Title: CTSD (Cathepsin D), Callithrix jacchus

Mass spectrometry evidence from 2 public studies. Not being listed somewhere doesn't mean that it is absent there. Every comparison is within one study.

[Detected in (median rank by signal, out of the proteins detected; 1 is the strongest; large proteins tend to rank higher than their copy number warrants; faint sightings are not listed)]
- testis — rank 46 of 2500 (1 study)
- testicular peritubular cells — rank 180 of 2200 (1 study)

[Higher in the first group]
- bleomycin (25 µg/ml, 24 h, analysed after 10 days) vs DMSO vehicle, in immortalized marmoset testicular peritubular cells (iMKTPC) in culture: 2.1× (n=4)